# Tnnc1 (Troponin C, slow skeletal and cardiac muscles) in Mus musculus

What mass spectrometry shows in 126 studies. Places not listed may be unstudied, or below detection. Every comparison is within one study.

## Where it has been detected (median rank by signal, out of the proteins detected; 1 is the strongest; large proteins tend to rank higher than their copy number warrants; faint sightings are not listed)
cardiac outflow tract — no. 72 of 6200 (1 study)
soleus muscle — no. 51 of 2700 (9 studies, middle half 38 to 110)
right ventricle — no. 70 of 4800 (4 studies, 35 to 250)
skeletal muscle fibers — no. 41 of 1500 (3 studies, 25 to 560)
left ventricle — no. 90 of 4700 (6 studies, 32 to 280)
heart — no. 92 of 3300 (39 studies, middle half 72 to 150)
embryonic heart ventricle — no. 36 of 500 (1 study)
flexor digitorum brevis muscle — no. 96 of 1700 (1 study)
muscle-tendon junction — no. 140 of 3400 (1 study)
heart infarct border zone — no. 160 of 2900 (1 study)
cardiomyocytes — no. 130 of 1600 (4 studies, 16 to 1100)
diaphragm — no. 250 of 6100 (1 study)
heart left ventricle — no. 190 of 2500 (8 studies, middle half 90 to 460)
right atrium — no. 300 of 5500 (2 studies, 160 to 440)
tendon — no. 350 of 3600 (1 study)
left atrium — no. 430 of 5300 (2 studies, 170 to 690)
gastrocnemius muscle — no. 490 of 3800 (4 studies, 440 to 960)
C2C12 myotubes — no. 530 of 3700 (4 studies, 42 to 840)
skeletal muscle — no. 710 of 3700 (10 studies, middle half 200 to 1200)
quadriceps muscle — no. 830 of 3600 (2 studies, 580 to 1100)
muscle — no. 850 of 3500 (1 study)
heart endothelial cells — no. 420 of 820 (1 study)
back skin — no. 1200 of 3600 (1 study)
lung — no. 1600 of 5800 (13 studies, middle half 1400 to 2600)
primary myoblasts — no. 1600 of 5000 (2 studies, 1400 to 1700)
pelvis — no. 2000 of 6100 (1 study)
triceps brachii muscle — no. 1100 of 2000 (1 study)
brown adipose tissue — no. 1700 of 4300 (5 studies, 1100 to 4000)
tail tendon — no. 1400 of 2300 (1 study)
forepaw — no. 1700 of 3500 (1 study)
sciatic nerve — no. 2400 of 6800 (2 studies, 2400 to 2500)
lung neutrophils — no. 1900 of 3800 (1 study)
lung tumor — no. 2100 of 4400 (1 study)
forearm bone — no. 2700 of 6400 (1 study)
muscle stem cells — no. 3000 of 6900 (1 study)
embryo head — no. 3100 of 7400 (1 study)
thoracic aorta — no. 5400 of 7900 (1 study)

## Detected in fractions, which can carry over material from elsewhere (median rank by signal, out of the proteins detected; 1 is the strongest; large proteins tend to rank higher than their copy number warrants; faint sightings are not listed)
heart, membranes — no. 130 of 3800 (2 studies, 26 to 230)
C2C12 myotubes, culture medium — no. 120 of 1200 (1 study)
heart, mitochondria — no. 220 of 2000 (3 studies, 120 to 280)
skeletal muscle, myofibrillar fraction — no. 240 of 1100 (1 study)
lung, nuclear extract — no. 1200 of 7400 (1 study)

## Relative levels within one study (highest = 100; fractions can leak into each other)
skeletal muscle 100, muscle-tendon junction 96, tendon 24
heart 100, skeletal muscle 3, lung 1

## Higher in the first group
Zbed6 knockout vs wild type, in C2C12 mouse myoblast cells: 7.3x
insulin (10 nM, 6 h) vs untreated, in conditioned serum-free medium of differentiated C2C12 myotubes: 1.8x (n=5)
ERK inhibitor (24 h) vs DMSO, in primary myoblasts isolated from mouse gastrocnemius muscle and expanded in culture: 7.4x (n=3)
exercise training vs sedentary, in triceps muscle of mice: 1.8x (n=5)

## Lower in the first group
voluntary wheel running vs sedentary, male mice at ZT16, in biceps femoris muscle of young mice: 2x (n=3)
sorafenib vs DMSO, in C2C12 mouse myotubes: 2.7x (n=3)
RDEB vs wild type, 3-4 weeks old, in forepaws of mice: 3.5x (n=3)
Bud23 knockout (Mck-Cre) vs Cre-negative littermate control, in hearts of 26-day-old Bud23 fl/fl mice: 1.6x (n=3)
Ssbp1 knockout vs control, in ultrapure mitochondria isolated from hearts of 17-week-old mice: 4.1x (n=5)
heterozygous Chchd10 mutant knock-in vs wild type, in heart tissue of mice: 1.6x (n=4)
cardiac-specific Cox10 knockout vs wild type, in heart of young mice: 1.7x (n=5)
Lrpprc knockout vs control at 7 weeks of age, in Percoll-purified mitochondria from hearts of mice: 2.9x (n=4)
Barth syndrome model vs wild type, both given solvent, in heart tissue of mice: 2.6x (n=3)
desmin knock-out vs wild type, in left ventricular cardiac tissue of six-month-old mice: 1.5x (n=5)
Adh5 knockout vs wild type, both bleomycin-treated, in lung of adult C57BL/6J mice: 1.4x (n=3)

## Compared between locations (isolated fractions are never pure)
heart vs skeletal muscle, in Mus musculus: 16x higher (n=4)
lung vs liver, ZT7, in Mus musculus nuclear extract: quantified only in Lung ZT7 (n=3)
lung vs liver, ZT10, in Mus musculus nuclear extract: quantified only in Lung ZT10 (n=3)
type IIa vs type I fibers, in myosin-heavy-chain-immunolabeled, laser-microdissected skeletal muscle fibers from soleus and tibialis anterior of wild-type mice: 2.8x lower (n=13)
type IIx vs type I fibers, in myosin-heavy-chain-immunolabeled, laser-microdissected skeletal muscle fibers from soleus and tibialis anterior of wild-type mice: 260x lower (n=13)
tendon vs central muscle, in soleus muscle of mice, dissected into parts: 4.2x lower (n=4)
tendon vs muscle-tendon junction, in soleus muscle of mice, dissected into parts: 3.9x lower (n=4)